prmA Ribosomal protein L11 methyltransferase, Pseudomonas aeruginosa

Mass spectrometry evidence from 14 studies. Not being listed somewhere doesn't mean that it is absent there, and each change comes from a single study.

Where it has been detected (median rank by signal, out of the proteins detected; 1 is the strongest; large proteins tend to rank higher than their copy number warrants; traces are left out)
- cultured cells: no. 1400 of 2800 (14 studies, middle half 990 to 1600)
- cultured cells (Pseudomonas aeruginosa with Pseudomonas phage phiKZ): no. 1800 of 3300 (1 study)
- intracellular in epithelial cells (Pseudomonas aeruginosa with Homo sapiens): no. 2300 of 4200 (1 study)

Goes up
- Pseudomonas aeruginosa UCBPP-PA14 cells in MOPS minimal medium | nutrient-replete growth vs 48 h nitrogen starvation | 1.8-fold (n=4)

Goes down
- Pseudomonas aeruginosa clinical isolate LESB58 grown in cation-adjusted Mueller-Hinton broth | hydrogen peroxide (2 h) vs untreated 2 h control | 2.3-fold (n=4)
- Pseudomonas aeruginosa clinical isolate LESB58 grown in cation-adjusted Mueller-Hinton broth | carbenicillin (4 h) vs untreated 4 h control | 1.7-fold (n=4)